**SCO0396, DUF4910 domain-containing protein in Streptomyces coelicolor**

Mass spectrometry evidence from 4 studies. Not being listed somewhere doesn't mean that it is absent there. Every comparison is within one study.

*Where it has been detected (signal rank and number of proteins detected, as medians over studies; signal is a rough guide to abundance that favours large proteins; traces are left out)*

  cultured cells | #880 of 1900 (4 studies, 430 to 1100)

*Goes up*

  41 h vs 29 h after inoculation (after vs before phosphate depletion) — mycelium of Streptomyces coelicolor M145 from batch fermentations — quantified only in M145 41 h (n=3)
  atrA overexpression vs empty vector, both in scbA deletion strain, 27 h — Streptomyces coelicolor A3(2) scbA deletion strains grown on solid 79NG medium — 5.9x (n=3)

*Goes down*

  strain 2H1I vs wild type — Streptomyces coelicolor colonies grown on SFM agar — 2x (n=3)
  strain 9H1A vs wild type — Streptomyces coelicolor colonies grown on SFM agar — 1.8x (n=3)